## Short/branched chain specific acyl-CoA dehydrogenase, mitochondrial (GH07925p), Drosophila melanogaster [Q9VVU1]

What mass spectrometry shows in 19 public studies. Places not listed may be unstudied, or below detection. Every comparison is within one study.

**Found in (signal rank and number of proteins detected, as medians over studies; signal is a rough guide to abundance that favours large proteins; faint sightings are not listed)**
• midgut: no. 52 of 1400 (3 studies, 26 to 68)
• prepupa: no. 180 of 6900 (1 study)
• trachea: no. 64 of 700 (1 study)
• head: no. 180 of 5300 (3 studies, 110 to 320)
• larva: no. 230 of 5100 (2 studies, 160 to 310)
• flight muscle: no. 280 of 2200 (1 study)
• whole body: no. 410 of 4300 (2 studies, 310 to 500)
• S2 cells (Drosophila melanogaster with Cricket paralysis virus): no. 240 of 1400 (1 study)
• S2 cells: no. 250 of 1400 (1 study)
• embryo: no. 370 of 1600 (1 study)
• S2R+ cells: no. 610 of 4200 (1 study)
• male accessory gland: no. 370 of 1500 (1 study)
• testis: no. 1400 of 5700 (1 study)

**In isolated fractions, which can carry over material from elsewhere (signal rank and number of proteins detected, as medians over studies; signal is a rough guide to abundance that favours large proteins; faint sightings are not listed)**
• L2-4 cells, membranes: no. 200 of 3900 (1 study)
• L2-4 cells, soluble nuclear extract: no. 320 of 3800 (1 study)
• brain, mitochondria: no. 240 of 2000 (1 study)
• L2-4 cells, final pellet: no. 460 of 3300 (1 study)
• L2-4 cells, chromatin: no. 510 of 3400 (1 study)
• L2-4 cells, cytoplasm: no. 570 of 3300 (1 study)
• S2 cells, lipid droplets: no. 830 of 4100 (1 study)

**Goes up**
• P. entomophila infection (16 h) vs uninfected [dissected guts of adult male Drosophila melanogaster]: 1.5× (n=5)
• P. entomophila infection (16 h) vs uninfected [dissected guts of adult female Drosophila melanogaster]: 1.6× (n=5)
• heterozygous dilp1 mutation vs mtDNA mutator alone [whole third instar Drosophila melanogaster larvae]: 1.5× (n=4)
• heterozygous tim14 mutation vs mtDNA mutator alone [whole third instar Drosophila melanogaster larvae]: 1.7× (n=4)